Bacteroides thetaiotaomicron dnaJ Chaperone protein DnaJ [Q8A8C3]

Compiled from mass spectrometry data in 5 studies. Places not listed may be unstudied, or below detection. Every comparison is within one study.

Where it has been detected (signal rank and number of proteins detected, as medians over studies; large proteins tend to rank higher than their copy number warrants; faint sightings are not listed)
cultured cells (Bacteroides thetaiotaomicron with Agathobacter rectalis) [#410 of 2000 (1 study)]
cultured cells [#640 of 1900 (4 studies, 400 to 800)]

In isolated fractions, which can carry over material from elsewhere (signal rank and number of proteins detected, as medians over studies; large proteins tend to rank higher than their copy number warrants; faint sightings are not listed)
cultured cells, membranes [#560 of 3200 (1 study)]

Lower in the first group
rokA deletion in ppGpp0 background vs ppGpp0 alone — whole cells of Bacteroides thetaiotaomicron VPI-5482 — 2x (n=6)